Title: TRM112A, Multifunctional methyltransferase subunit TRM112 homolog A, Arabidopsis thaliana

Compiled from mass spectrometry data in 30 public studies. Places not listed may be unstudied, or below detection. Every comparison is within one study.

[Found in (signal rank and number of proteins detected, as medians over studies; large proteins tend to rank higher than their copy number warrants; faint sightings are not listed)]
  cell suspension culture | no. 1400 of 4800 (1 study)
  root | no. 1700 of 7100 (4 studies, 530 to 4100)
  seedling | no. 1600 of 4900 (9 studies, middle half 1200 to 2400)
  cultured cells | no. 1600 of 4700 (2 studies, 1200 to 2000)
  shoot | no. 1800 of 5200 (2 studies, 1400 to 2200)
  seed | no. 2800 of 7800 (1 study)
  whole plant | no. 2300 of 4900 (3 studies, 710 to 3200)
  leaf | no. 1900 of 3200 (3 studies, 1400 to 2700)
  rosette | no. 2400 of 4600 (2 studies, 2300 to 2500)
  mature pollen | no. 2200 of 3700 (1 study)
  leaf epidermis | no. 2500 of 3700 (1 study)

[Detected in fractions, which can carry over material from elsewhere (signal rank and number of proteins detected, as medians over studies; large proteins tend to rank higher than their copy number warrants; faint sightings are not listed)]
  cell suspension culture, soluble fraction | no. 490 of 6000 (1 study)

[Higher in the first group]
  leaves of 5-week-old Arabidopsis thaliana Col-0 plants; 8 h high light vs normal light, in deg1 mutant: quantified only in deg1 8 h HL (n=4)

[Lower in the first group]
  whole Arabidopsis thaliana plants; var1-1 mutant vs wild type, under cold stress at 12 °C: quantified only in WT cold (n=3)
  Arabidopsis thaliana cell suspension cultures; light-grown vs dark-grown: 1.5x (n=4)
  Arabidopsis thaliana Col-0 plants; carbon starvation vs control with carbon: 1.7x (n=4)
  Arabidopsis thaliana plants; carbon starvation vs control with carbon, in atg7 knockout: 3.5x (n=4)